== AMPD3, AMP deaminase 3 in Homo sapiens ==

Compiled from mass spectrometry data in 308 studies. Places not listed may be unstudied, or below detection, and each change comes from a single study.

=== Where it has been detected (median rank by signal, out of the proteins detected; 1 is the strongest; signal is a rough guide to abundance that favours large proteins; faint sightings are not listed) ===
  neutrophils  no. 210 of 3100 (4 studies, 150 to 310)
  intermediate monocytes  no. 270 of 4100 (1 study)
  iPSC-derived microglia  no. 510 of 6500 (3 studies, 480 to 790)
  pelvis bone marrow  no. 530 of 5500 (1 study)
  blood neutrophils  no. 460 of 3500 (10 studies, middle half 330 to 520)
  pelvis  no. 600 of 5400 (1 study)
  blood  no. 480 of 3400 (1 study)
  sputum  no. 440 of 2600 (1 study)
  low-density neutrophils  no. 580 of 3200 (1 study)
  vertebra  no. 910 of 5700 (1 study)
  B cells  no. 870 of 4900 (2 studies, 240 to 1500)
  gingival crevicular fluid (Homo sapiens with microbial community)  no. 660 of 2500 (1 study)
  skull  no. 890 of 4200 (2 studies, 640 to 1100)
  pancreatic stroma  no. 1000 of 5300 (1 study)
  pheochromocytoma cells  no. 860 of 3600 (1 study)
  skull bone marrow  no. 950 of 4300 (1 study)
  skeletal muscle  no. 840 of 3200 (7 studies, 350 to 1900)
  macrophages  no. 920 of 3600 (2 studies, 890 to 950)
  reticulocytes  no. 530 of 1200 (1 study)
  melanoma  no. 1400 of 7300 (1 study)
  microglia  no. 1400 of 7200 (1 study)
  leukocytes  no. 470 of 880 (1 study)
  hippocampus  no. 1200 of 5300 (1 study)
  saliva (microbial community with Homo sapiens)  no. 620 of 1400 (1 study)
  THP-1 macrophages (Homo sapiens with Vaccinia virus)  no. 1400 of 7200 (1 study)
  red blood cells  no. 500 of 840 (3 studies, 400 to 510)
  iPSC-derived macrophages  no. 1200 of 4500 (4 studies, 200 to 3000)
  CA1 region of hippocampus  no. 1300 of 5300 (1 study)
  placenta barrier model  no. 1600 of 7000 (1 study)
  THP-1 macrophages  no. 1300 of 4800 (10 studies, middle half 770 to 1800)
  CD34+ hematopoietic stem/progenitor cells  no. 1700 of 7000 (1 study)
  T2 cells  no. 1400 of 4700 (1 study)
  vertebra bone marrow  no. 1500 of 5400 (1 study)
  intervertebral disc  no. 790 of 1400 (1 study)
  bone marrow plasma cells  no. 1700 of 5900 (1 study)
  lung tumor  no. 1800 of 6600 (3 studies, 1300 to 2900)
  drain fluid  no. 850 of 1500 (1 study)
  surgical drain fluid  no. 920 of 1700 (1 study)
  monocytes (Homo sapiens with Zika virus)  no. 1200 of 2800 (1 study)
  KM12SM cells  no. 2000 of 6700 (1 study)
  thrombus  no. 840 of 1200 (1 study)
  uterine fluid  no. 1200 of 2400 (1 study)
  tear fluid  no. 1400 of 3100 (4 studies, 1000 to 1600)
  BJ fibroblasts  no. 1300 of 2500 (1 study)
  peripheral blood mononuclear cells  no. 2000 of 6100 (4 studies, 1500 to 2300)
  monocytes  no. 1400 of 2800 (1 study)
  coronary artery smooth muscle cells  no. 1600 of 4000 (1 study)
  bone marrow reticulocytes  no. 1100 of 1700 (1 study)
  monocyte-derived macrophages  no. 1800 of 4300 (9 studies, middle half 1300 to 2000)
  dental plaque (microbial community with Homo sapiens)  no. 1400 of 2500 (1 study)
  adrenal gland  no. 2300 of 6900 (2 studies, 1100 to 3500)
  COR-L24 cells  no. 2600 of 8500 (1 study)
  AML cells  no. 2100 of 5400 (2 studies, 1300 to 2900)
  naive T cells  no. 2100 of 5400 (1 study)
  glioblastoma cells  no. 2300 of 6400 (3 studies, 2000 to 3800)
  subcutaneous adipose tissue  no. 1400 of 2200 (1 study)
  podocytes  no. 1500 of 2700 (2 studies, 970 to 2000)
  granulosa cells  no. 2200 of 5700 (1 study)
  mobilized peripheral blood CD34+ cells  no. 2700 of 8300 (1 study)
  head and neck squamous cell carcinoma tumor  no. 2800 of 9200 (1 study)
  LP-1 cells  no. 2700 of 8100 (1 study)
  CD4+CCR6+ T cells  no. 2100 of 5000 (1 study)
  ME-1 cells  no. 2300 of 5800 (1 study)
  bronchial epithelial cells (Homo sapiens with Severe acute respiratory syndrome coronavirus 2)  no. 2200 of 5400 (1 study)
  meninges  no. 1700 of 3100 (1 study)
  epidermis  no. 1600 of 2600 (1 study)
  skeletal muscle fibers  no. 1600 of 2800 (2 studies, 1500 to 1800)
  stratum corneum  no. 1800 of 3500 (1 study)
  memory T cells  no. 2300 of 5500 (1 study)
  white matter  no. 2200 of 5200 (2 studies, 1900 to 2600)
  OCI-Ly1 cells  no. 2800 of 7900 (1 study)
  pleura  no. 2300 of 5500 (1 study)
  nasal epithelium ALI culture (Homo sapiens with Severe acute respiratory syndrome coronavirus 2)  no. 2100 of 4300 (1 study)
  conventional CD4+ T cells  no. 1700 of 3000 (1 study)
  SW620 cells  no. 2600 of 6800 (1 study)
  NCI-H660 cells  no. 3100 of 9500 (1 study)
  liver metastasis  no. 2700 of 7000 (1 study)
  nasal epithelium ALI culture  no. 2100 of 4300 (1 study)
  sonicate fluid  no. 1700 of 2700 (1 study)
  lung  no. 3100 of 8800 (3 studies, 2000 to 3400)
  circulating osteoprogenitor cells  no. 1800 of 2900 (1 study)
  bronchial epithelial cells (Homo sapiens with Severe acute respiratory syndrome-related coronavirus)  no. 2400 of 5400 (1 study)
  HFFF2 cells (Homo sapiens with Human betaherpesvirus 5)  no. 2700 of 6800 (1 study)
  brainstem  no. 2100 of 4000 (1 study)
  kidney  no. 1800 of 3000 (1 study)
  pancreatic tumor  no. 3000 of 8200 (2 studies, 2200 to 3900)
  THP-1 cells  no. 2200 of 4100 (4 studies, 920 to 2200)
  JJN-3 cells  no. 3100 of 8400 (1 study)
  frontal cortex  no. 2600 of 5500 (2 studies, 2500 to 2600)
  dermal fibroblasts  no. 2600 of 5400 (4 studies, 1800 to 3700)
  cerebral cortex  no. 2700 of 6100 (2 studies, 2300 to 3100)
  substantia nigra  no. 2500 of 5200 (1 study)
  organotypic epidermis  no. 2900 of 6700 (1 study)
  adipose tissue mast cells  no. 1900 of 3000 (1 study)
  bronchial epithelial cells  no. 2600 of 5500 (1 study)
  medulla oblongata  no. 1900 of 2900 (1 study)
  NB4 cells  no. 2500 of 4900 (2 studies, 1500 to 3500)
  soleus muscle  no. 2500 of 4700 (2 studies, 1900 to 3000)
  cancer-associated fibroblasts  no. 3000 of 6700 (2 studies, 2800 to 3100)
  fibroblasts  no. 3000 of 6800 (1 study)
  leukemic stem/progenitor cells  no. 3300 of 7800 (1 study)
  cerebral organoids  no. 2500 of 4400 (2 studies, 1300 to 3700)
  prefrontal cortex  no. 3400 of 8500 (1 study)
  Jurkat cells  no. 3200 of 7100 (10 studies, middle half 2500 to 4800)
  skeletal muscle myotubes  no. 2200 of 3300 (1 study)
  OPM-2 cells  no. 3400 of 8100 (1 study)
  tonsil  no. 2700 of 5000 (1 study)
  MRC-5 cells (Homo sapiens with Simian adenovirus Y25 with Severe acute respiratory syndrome coronavirus 2)  no. 2900 of 5900 (1 study)
  skin  no. 2700 of 5000 (4 studies, 1500 to 3200)
  MDA-MB-231 cells  no. 3100 of 6400 (7 studies, 1100 to 6100)
  carotid atherosclerotic plaque  no. 2600 of 4400 (1 study)
  T-ALL cells  no. 3300 of 7500 (1 study)
  CD3+ T cells  no. 2200 of 3100 (1 study)
  KM12C cells  no. 3200 of 6800 (1 study)
  ovarian carcinoma  no. 2600 of 4400 (1 study)
  MRC-5 cells  no. 2700 of 4700 (2 studies, 2500 to 2900)
  AMO-1 cells  no. 2900 of 5300 (1 study)
  ovarian tumor  no. 3400 of 7300 (3 studies, 2600 to 6100)
  brain  no. 2800 of 4900 (2 studies, 2700 to 3000)
  AGS cells  no. 2900 of 5200 (2 studies, 2700 to 3200)
  LM2 cells  no. 3500 of 7400 (1 study)
  HCCLM3 cells  no. 3100 of 5800 (1 study)
  HFFF2 cells  no. 3400 of 6700 (1 study)
  HFFF-TERT fibroblasts (Homo sapiens with Human betaherpesvirus 5)  no. 3600 of 7800 (1 study)
  PC-3 cells  no. 3500 of 7200 (4 studies, 2100 to 4500)
  keratinocytes  no. 3000 of 4900 (1 study)
  limbal epithelial stem cells  no. 2700 of 4100 (1 study)
  craniopharyngioma  no. 3100 of 5300 (1 study)
  NCI-H292 cells  no. 3300 of 6000 (1 study)
  Burkitt lymphoma tumor  no. 3000 of 4900 (1 study)
  colon  no. 3000 of 4800 (3 studies, 2000 to 3800)
  trophoblast stem cells  no. 2900 of 4400 (1 study)
  temporal cortex  no. 2900 of 4300 (1 study)
  entorhinal cortex  no. 3100 of 4800 (1 study)
  acute myeloid leukemia cells  no. 2900 of 4300 (1 study)
  T cells  no. 3000 of 4600 (2 studies, 2800 to 3200)
  lymphoma cell lines  no. 4200 of 9100 (1 study)
  KG-1a cells  no. 3500 of 6000 (1 study)
  thoracic aorta  no. 3700 of 6800 (1 study)
  synovial membrane  no. 3800 of 7000 (1 study)
  tumor-associated macrophages  no. 3100 of 4700 (2 studies, 1500 to 4700)
  Merkel cell carcinoma xenograft tumor (Homo sapiens with Mus musculus)  no. 4700 of 11000 (1 study)
  articular chondrocytes  no. 3900 of 7200 (1 study)
  OECM-1 cells  no. 3700 of 6700 (1 study)
  peripheral blood AML blasts  no. 3400 of 5500 (1 study)
  UT-7 cells  no. 3500 of 5900 (1 study)
  perirhinal cortex  no. 3200 of 4900 (1 study)
  colon mucosa  no. 3300 of 4900 (1 study)
  SW480 cells  no. 4300 of 8500 (3 studies, 1500 to 4500)
  NCI-H929 cells  no. 4300 of 8500 (1 study)
  RKO cells  no. 3800 of 6600 (2 studies, 3700 to 3900)
  HL-60 cells  no. 3600 of 5700 (1 study)
  breast tumor  no. 3300 of 4900 (3 studies, 1900 to 4400)
  SET-2 cells  no. 3600 of 5900 (1 study)
  pancreatic neuroendocrine neoplasm  no. 4000 of 7000 (1 study)
  mesenchymal stem cells  no. 4000 of 6900 (2 studies, 3000 to 5000)
  cholangiocytes  no. 4200 of 7500 (1 study)
  pancreatic islets  no. 4100 of 6900 (1 study)
  peripheral blood leukemia cells  no. 3600 of 5600 (2 studies, 3600 to 3700)
  HCT116 cells  no. 4000 of 6700 (7 studies, 2300 to 6100)
  mesangial cells  no. 4000 of 6800 (1 study)
  KG-1 cells  no. 3800 of 6000 (1 study)
  TT cells  no. 4500 of 8100 (1 study)
  kidney cortex  no. 3900 of 6200 (1 study)
  K562 cells  no. 4200 of 7200 (10 studies, middle half 3600 to 4800)
  colorectal tumor  no. 3900 of 6100 (3 studies, 1200 to 5000)
  H460 cells  no. 4000 of 6500 (1 study)
  MM.1S cells  no. 4200 of 7000 (3 studies, 2800 to 4400)
  2-cell embryo  no. 3900 of 6100 (1 study)
  SKM-1 cells  no. 3900 of 6000 (1 study)
  EOL-1 cells  no. 3900 of 5900 (1 study)
  KCNR cells  no. 4700 of 8700 (1 study)
  AML blasts  no. 3900 of 5800 (2 studies, 3200 to 4500)
  prostate cancer organoids  no. 4300 of 7100 (1 study)
  DLD-1 cells  no. 4700 of 8100 (2 studies, 3500 to 5800)
  transplanted colon organoids  no. 4200 of 6700 (1 study)
  KBM-7 cells  no. 4500 of 7500 (1 study)
  hepatic stellate cells  no. 4200 of 6400 (1 study)
  cancer cell lines  no. 4300 of 6600 (1 study)
  SD-1 cells  no. 4000 of 5700 (1 study)
  germinal vesicle oocytes  no. 4100 of 6000 (1 study)
  fibroblasts (Homo sapiens with human cytomegalovirus)  no. 4300 of 6600 (1 study)
  Ramos cells  no. 4400 of 6600 (1 study)
  U937 cells  no. 4300 of 6400 (1 study)
  patient-derived tumoroids  no. 4400 of 6600 (1 study)
  metastatic pancreatic ductal adenocarcinoma tumor  no. 4600 of 7000 (1 study)
  MAST109 cells  no. 5100 of 8700 (1 study)
  lentoid bodies  no. 5100 of 8700 (1 study)
  medulloblastoma  no. 5000 of 8200 (1 study)
  MEG-01 cells  no. 4800 of 7400 (1 study)
  medulloblastoma tumor  no. 5100 of 8300 (1 study)
  breast  no. 4800 of 7300 (1 study)
  SH-SY5Y cells  no. 5200 of 8700 (1 study)
  exocrine pancreas  no. 4600 of 6700 (1 study)
  HT-1080 cells  no. 5400 of 8900 (1 study)
  SU.86.86 cells  no. 5200 of 7900 (1 study)
  SEM cells  no. 5300 of 8100 (1 study)
  HT-29 cells  no. 5800 of 9400 (2 studies, 5500 to 6000)
  Mast97 cells  no. 5600 of 8700 (1 study)

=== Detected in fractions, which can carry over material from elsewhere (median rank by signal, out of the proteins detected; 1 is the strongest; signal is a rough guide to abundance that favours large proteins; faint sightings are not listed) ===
  neutrophils, cytosol  no. 300 of 1500 (1 study)

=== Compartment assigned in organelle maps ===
  cytosol  SGBS preadipocytes

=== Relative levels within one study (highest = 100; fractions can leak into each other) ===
  pleura cancer cell lines 100, haematopoietic and lymphoid cancer cell lines 37, large intestine cancer cell lines 35, soft tissue cancer cell lines 33, down to bone cancer cell lines 5
  HCC1937 cells 100, HCC70 cells 63, HCC1954 cells 63, HCC1187 cells 54, down to LCC2 cells 37
  BT-20 cells 100, SUM149PT cells 95, HCC1419 cells 92, HCC1143 cells 77, down to T47D cells 37
  MDA-MB-231 cells 100, SUM185PE cells 34, HCC1937 cells 27, MDA-MB-468 cells 26, down to BT-549 cells 9
  EOL-1 cells 100, ME-1 cells 97, PL-21 cells 45, KG-1a cells 40, down to ML-2 cells 7
  BE-13 cells 100, PEER cells 79, COG-LL-355h cells 40, MOLT-13 cells 38, down to NALM-6 cells 5
  COR-L24 cells 100, TT cells 32, SU.86.86 cells 17
  Jurkat cells 100, K562 cells 22, RKO cells 14, GAMG cells 6, down to MCF7 cells 5
  reticulocytes 100, red blood cells 58, bone marrow reticulocytes 31
  MOLM-16 cells 100, K562 cells 72, NOMO-1 cells 43

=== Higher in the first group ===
  6 Gy irradiation (48 h) vs untreated, in PBRM1 knockout cells, in human 1BR3-hTERT immortalized fibroblasts: 1.6× (n=2)
  cisplatin vs dimethylformamide vehicle, in human A549 lung carcinoma cells: 1.6× (n=5)
  c9+FTLD-TDP vs healthy control, in brain tissue from human donors: 1.6× (n=10)
  polychromatophilic stage vs late basophilic stage, in FACS-sorted erythroid cells from in vitro differentiation of human CD34+ hematopoietic stem and progenitor cells: 1.7× (n=4)
  orthochromatic stage vs polychromatophilic stage, in FACS-sorted erythroid cells from in vitro differentiation of human CD34+ hematopoietic stem and progenitor cells: 1.5× (n=4)
  HSV-1 infection 48 h vs 0 h, in human gingival fibroblasts cultured in vitro: 1.8× (n=3)
  HSV-1 infection 72 h vs 0 h, in human gingival fibroblasts cultured in vitro: 1.9× (n=3)
  TGFB1 (10 ng/mL, 48 h) vs untreated, in human HCCLM3 hepatocellular carcinoma cells: 2.4× (n=3)
  PHD2 and GSTP1 double knockout vs control, in human HT29 colorectal cancer cells: 1.5× (n=3)
  day 7 vs day 0 of differentiation, in human imBMEP-A immortalized bone marrow erythroid progenitor cells: 1.9× (n=8)
  replicative senescent vs proliferative, in NP-40-soluble fraction of human IMR90 lung fibroblasts: 1.8× (n=4)
  replicative senescent vs proliferative, both ATP-supplemented, in NP-40-soluble fraction of human IMR90 lung fibroblasts: 1.9× (n=4)
  replicative senescent vs proliferative, in total lysate of human IMR90 lung fibroblasts: 1.9× (n=4)
  Inflachromene (5 days) vs untreated, in proliferative early-passage human IMR90 lung fibroblasts: 3.8× (n=3)
  serum starvation (0.01% FBS, 1 day) vs complete medium, in proliferative early-passage human IMR90 lung fibroblasts: 1.7× (n=3)
  hydrogen peroxide (2 h, lysed 24 h later) vs untreated, in proliferative early-passage human IMR90 lung fibroblasts: 1.5× (n=3)
  replicative senescence vs proliferative, in human IMR90 lung fibroblasts: 1.6× (n=4)
  replicative senescence vs proliferative, both treated with 8 uM Bortezomib for 4 h, in human IMR90 lung fibroblasts: 1.6× (n=4)
  aneurysm tissue without thrombus vs control aorta, in infrarenal abdominal aorta tissue from human adults: 4.1× (n=5)
  day 17 of differentiation vs day 0, in human induced pluripotent stem cells differentiated into keratinocytes in culture: 2.3× (n=5)
  IFNγ plus LPS (48 h) vs untreated, in macrophages differentiated from human induced pluripotent stem cells: 1.6× (n=3)
  IFNγ plus LPS vs IL-4 (48 h), in macrophages differentiated from human induced pluripotent stem cells: 2.1× (n=3)
  LPS (24 h) vs unstimulated, in human iPSC-derived macrophages (KOLF2 line) differentiated in culture: 1.9× (n=3)
  PMA vs untreated, in SNORD127-inactivated cells, in human K562 cells with SNORD127 gene inactivated: 2.2× (n=3)
  PMA vs untreated, in SNORD98-inactivated cells, in human K562 cells with SNORD98 gene inactivated: 1.6× (n=4)
  PMA vs untreated, in SNORD91A-inactivated cells, in human K562 cells with SNORD91A gene inactivated: 1.5× (n=4)
  differentiation day 1 (24 h) vs proliferating myoblasts (day -1), in immortalized human KM155C25 skeletal muscle satellite cells: 1.6× (n=3)
  differentiation day 2 (48 h) vs proliferating myoblasts (day -1), in immortalized human KM155C25 skeletal muscle satellite cells: 1.5× (n=3)
  lymphocyte-rich hepatocellular carcinoma vs adjacent normal tissue, in formalin-fixed paraffin-embedded liver tissue from patients with hepatocellular carcinoma: 2.8× (n=13)
  lung tumor vs normal tumor-adjacent tissue, in lung tissue of non-small cell lung cancer patients: 1.5× (n=25)
  M1 macrophages vs monocytes, in monocyte-derived myeloid cells from healthy human blood donors vs monocytes from healthy human blood donors: 5.2× (n=3)
  M2 macrophages vs monocytes, in monocyte-derived myeloid cells from healthy human blood donors vs monocytes from healthy human blood donors: 4.9× (n=3)
  palbociclib (7 days) vs DMSO, in serum-containing medium, in human MDA-MB-231 breast cancer cells: 2.9× (n=2)
  palbociclib (7 days) vs DMSO, serum-free medium for the last 24 h, in human MDA-MB-231 breast cancer cells: 2.2× (n=3)
  CAF-induced MDSC vs immature dendritic cells, in monocyte-derived myeloid cells from healthy human blood donors: 12× (n=3)
  PC3 prostate cancer cells vs benign RWPE-1 cells, both in MEM, in human PC3 prostate cancer cells vs human RWPE-1 benign prostate epithelial cells: 2.6× (n=3)
  3D culture vs 2D culture, in human SK-HEP-1 hepatocellular carcinoma cells: 4× (n=4)
  skin incision vs contralateral non-incised skin, in skin biopsies of human volunteers: 2.3× (n=21)
  2 days after wounding vs 1 day after wounding, in full-thickness skin biopsies from leg wounds of healthy older adults: 2.5× (n=14)
  7 days after wounding vs 1 day after wounding, in full-thickness skin biopsies from leg wounds of healthy older adults: 1.9× (n=14)
  periprosthetic joint infection vs non-infectious arthroplasty failure, in sonicate fluid from arthroplasty components removed at revision surgery from people: 6.9× (n=24)
  acidic pH 6.4 vs pH 7.4, both in hypoxia, in human SW1222 colorectal cancer cells: 1.8× (n=3)
  M1 polarisation (IFN-γ and LPS) vs unpolarised M0, in serum-free conditioned medium from PMA-differentiated human THP-1 macrophages: 1.8× (n=3)
  PMA-differentiated M0 macrophages vs undifferentiated THP-1 monocytes, in PMA-differentiated human THP-1 macrophages vs human THP-1 cells: 3.9× (n=3)
  prostratin vs untreated, in human U1 promonocytic cells latently infected with HIV-1: 2.1× (n=3)
  DON plus prostratin vs untreated, in human U1 promonocytic cells latently infected with HIV-1: 1.3× (n=3)
  prostratin vs untreated, in human U937 promonocytic cells: 1.5× (n=3)
  reconditioning with whole blood vs decellularized, in tissue-engineered human veins: 1.6× (n=15)
  etoposide-resistant WERI-ETOR vs parental WERI-RB1, in human WERI-RB1 retinoblastoma cells: 1.7× (n=5)
  aging vs control, in human WI-38 fibroblast cells: 3.4×

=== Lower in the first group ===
  22Rv1 prostate cancer cells vs benign RWPE-1 cells, both in MEM, in human 22Rv1 prostate cancer cells vs human RWPE-1 benign prostate epithelial cells: quantified only in RWPE-1 MEM (n=3)
  TGS1 knockdown vs control shRNA, in human acute myeloid leukaemia cells: 1.5× (n=3)
  EBV infection (2 days) vs uninfected, in primary B cells isolated from human peripheral blood and cultured: 2× (n=3)
  EBV infection (4 days) vs uninfected, in primary B cells isolated from human peripheral blood and cultured: 4.6× (n=3)
  EBV infection (7 days) vs uninfected, in primary B cells isolated from human peripheral blood and cultured: 5.3× (n=3)
  EBV infection (14 days) vs uninfected, in primary B cells isolated from human peripheral blood and cultured: 5.7× (n=3)
  EBV infection (28 days) vs uninfected, in primary B cells isolated from human peripheral blood and cultured: 6.1× (n=3)
  bone marrow (immature) reticulocytes vs circulating reticulocytes, in human bone marrow reticulocytes vs human circulating reticulocytes isolated from peripheral blood: 3.3× (n=4)
  STBD1 siRNA knockdown vs control siRNA, in human clear cell renal cell carcinoma (ccRCC) cell line cells: 1.8× (n=3)
  STIL vs FOXJ1-negative epithelium, in laser-microdissected epithelial cells from human fallopian tube lesions and high-grade serous carcinoma: 2.1× (n=8)
  invasive carcinoma vs FOXJ1-negative epithelium, in laser-microdissected epithelial cells from human fallopian tube lesions and high-grade serous carcinoma: 2.4× (n=6)
  PNPLA3-I148M vs wild-type PNPLA3, in human Hep3B hepatoma cells with endogenous PNPLA3 (HiBiT-tagged): 1.5× (n=8)
  iPSC 201B7 vs parental dermal fibroblasts, in human induced pluripotent stem cells 201B7 vs human dermal fibroblasts HDF1388 in culture: 4.9× (n=3)
  lesional vs non-lesional skin of psoriasis patients, in laser-microdissected inner epidermis (excluding stratum corneum) of human skin biopsies: 1.6× (n=8)
  day 3 of neuronal differentiation vs undifferentiated iPSCs, in human KOLF2.1J iPSCs differentiated into neurons in culture: quantified only in day 0 (n=5)
  IGF1 supplementation vs none, day 3 of differentiation, in primary human myotubes differentiated in culture from skeletal muscle myoblasts in serum-free medium: 3.1× (n=4)
  day 10 vs day 1 of differentiation, without IGF1, in primary human myotubes differentiated in culture from skeletal muscle myoblasts in serum-free medium: 3× (n=4)
  5 uM brequinar (24 h) vs DMSO, in human PaTu-8902 pancreatic cancer cells: 1.4× (n=3)
  10 µM TBBPS vs DMSO (4 days), in in vitro differentiated human SGBS adipocytes: 2.1× (n=4)

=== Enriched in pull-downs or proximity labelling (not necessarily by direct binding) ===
  BirA-KINDLIN3 vs wild type, both with biotin, in streptavidin pull-downs from human NB4 promyelocytic leukemia cells differentiated with ATRA for 7 days: quantified only in BirA-KINDLIN3 + biotin (n=3)

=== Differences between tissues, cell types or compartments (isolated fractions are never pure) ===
  primary adipocytes vs stromal vascular fraction, in Homo sapiens: 3.1× lower (n=7)
  immune-enriched vs tumor-enriched cellular neighborhood, in archival FFPE triple-negative breast cancer tissue, laser-microdissected cellular neighborhoods: quantified only in immune-enriched (n=4)
  nucleus vs cytosol, resting cells, in Homo sapiens CD4+ T cells: 3.1× lower (n=3)
  membrane/organelle fraction vs cytosol, resting cells, in Homo sapiens CD4+ T cells: 2.5× lower (n=3)
  FOXJ1-positive vs FOXJ1-negative epithelium, in laser-microdissected epithelial cells from human fallopian tube lesions and high-grade serous carcinoma: 2.8× higher (n=25)
  low-density vs normal-density neutrophils, both from G-CSF-treated donors, in Homo sapiens: 2× lower (n=6)
  regulatory T cells vs conventional CD4+ T cells, in Homo sapiens: 2.3× lower (n=3)
  skull vs pelvis, in Homo sapiens: 1.7× lower (n=15)

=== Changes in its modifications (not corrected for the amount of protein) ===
  S85 phosphorylation (Q01432): 30 min anti-IgM stimulation vs unstimulated, both with DMSO solvent, in human BL-2 Burkitt lymphoma cells: 1.5× lower (n=2)
  S85 phosphorylation (Q01432): 10% serum (10 min) vs untreated, in human BT-474 cells: 7.6× lower (n=4)
  S85 phosphorylation (Q01432): 10% serum (10 min) vs untreated, in human DLD-1 cells: 2.9× lower (n=4)